**At5g09390 OCRE domain-containing protein, Arabidopsis thaliana**

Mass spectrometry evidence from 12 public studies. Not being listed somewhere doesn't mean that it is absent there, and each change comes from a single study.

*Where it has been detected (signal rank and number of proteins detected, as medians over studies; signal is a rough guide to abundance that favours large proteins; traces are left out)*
- seedling: rank 2400 of 5400 (4 studies, 680 to 3600)
- mature pollen: rank 2300 of 3700 (1 study)
- seed: rank 4200 of 7800 (1 study)
- whole plant: rank 5200 of 8500 (2 studies, 3900 to 6500)

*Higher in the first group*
- leaves of mature rosette of Arabidopsis thaliana | ciaf1-1 mutant vs wild type Col-0 | 1.4x (n=2)
- seeds of Arabidopsis thaliana accession Cvi-0 vs seeds of Arabidopsis thaliana accession Col-0 | Cvi-0 vs Col-0, imbibed seeds, monosomal fraction | 2.2x (n=3)
- seeds of Arabidopsis thaliana accession Cvi-0 vs seeds of Arabidopsis thaliana accession Col-0 | Cvi-0 vs Col-0, imbibed seeds, polysomal fraction | 4.3x (n=3)
- Arabidopsis thaliana plants | nitrogen starvation vs control with nitrogen, in atg8 nine-gene mutant | 1.7x (n=4)

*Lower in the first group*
- roots of 14-day-old Arabidopsis thaliana seedlings grown on MS Gelzan plates | proUBQ10::sfGFP-MfnG (OMY-producing) vs wild type | 1.6x (n=3)

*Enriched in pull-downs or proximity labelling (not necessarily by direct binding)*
- streptavidin pull-downs from biotin-treated 7-day-old Arabidopsis thaliana seedlings | GBPL3-TurboID-3HA pull-down vs wild-type control pull-down | quantified only in GBPL3 bait (n=2)